Danio rerio Protein-L-isoaspartate(D-aspartate) O-methyltransferase (pcmt)

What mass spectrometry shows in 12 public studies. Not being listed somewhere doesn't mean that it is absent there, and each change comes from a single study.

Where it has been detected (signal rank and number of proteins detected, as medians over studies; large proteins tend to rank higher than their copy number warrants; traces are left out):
  brain | no. 180 of 800 (1 study)
  ventricle | no. 680 of 5000 (1 study)
  atrium | no. 790 of 5300 (1 study)
  eye | no. 740 of 2700 (1 study)
  retina | no. 570 of 1300 (1 study)
  heart atrium | no. 570 of 830 (1 study)
  larva | no. 2200 of 6000 (1 study)
  sperm | no. 2000 of 4700 (1 study)
  liver | no. 2700 of 5200 (1 study)
  embryo | no. 3000 of 5700 (2 studies, 2500 to 3600)
  larval trunk | no. 3200 of 5700 (1 study)

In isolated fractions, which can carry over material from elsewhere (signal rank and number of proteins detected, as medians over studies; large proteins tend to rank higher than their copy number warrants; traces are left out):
  lens, cortex | no. 480 of 1600 (1 study)

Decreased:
  bbs1 knockout vs wild type — whole eyes of adult zebrafish — 1.9-fold (n=4)